Vesicle-associated membrane protein, putative (PF3D7_1439800), Plasmodium falciparum

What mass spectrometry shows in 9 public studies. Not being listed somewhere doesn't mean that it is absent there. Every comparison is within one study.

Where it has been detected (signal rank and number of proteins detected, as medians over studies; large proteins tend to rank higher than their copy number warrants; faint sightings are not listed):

- gametocytes: rank 140 of 4300 (1 study)
- stage V gametocytes: rank 170 of 2300 (1 study)
- cultured cells: rank 250 of 3800 (2 studies)
- asexual blood stage (Plasmodium falciparum with Homo sapiens): rank 460 of 5900 (1 study)
- cultured cells (Plasmodium falciparum with Homo sapiens): rank 540 of 2500 (1 study)

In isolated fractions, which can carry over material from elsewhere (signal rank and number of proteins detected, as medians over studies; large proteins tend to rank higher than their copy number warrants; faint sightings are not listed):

- gametocytes, 45-60% sucrose fraction: rank 70 of 1700 (1 study)
- gametocytes, 35-45% sucrose fraction: rank 74 of 1700 (1 study)
- gametocytes, 25-35% sucrose fraction: rank 160 of 1600 (1 study)

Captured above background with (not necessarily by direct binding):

- streptavidin pull-downs from Plasmodium falciparum 3D7 blood-stage parasites expressing 2xFKBP-PfVAP and FRB-miniTurbo | rapalog-induced miniTurbo recruitment to PfVAP vs no rapalog | 7.7-fold (n=3)
- streptavidin pull-downs from Plasmodium falciparum PfPhIL1-BirA-GFP blood-stage parasites vs streptavidin pull-downs from Plasmodium falciparum 3D7 blood-stage parasites | PhIL1-BirA-GFP with biotin vs wild-type 3D7 with biotin | 4.6-fold (n=2)
- probe pull-downs from saponin-freed Plasmodium falciparum 3D7 blood-stage parasites | probe 1590 pull-down vs DMSO control | quantified only in probe 1590 (n=3)
- probe pull-downs from saponin-freed Plasmodium falciparum 3D7 blood-stage parasites | probe 1591 pull-down vs DMSO control | quantified only in probe 1591 (n=3)